== 5564550 (TRASH domain-containing protein), Aedes aegypti ==

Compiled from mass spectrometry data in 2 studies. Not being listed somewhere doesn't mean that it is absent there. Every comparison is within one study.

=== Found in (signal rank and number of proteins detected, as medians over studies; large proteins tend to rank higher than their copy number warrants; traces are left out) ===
- Aag-2 cells | rank 560 of 1400 (1 study)
- Aag-2 cells (Aedes aegypti with Chikungunya virus) | rank 580 of 1300 (1 study)
- midgut | rank 1400 of 2900 (1 study)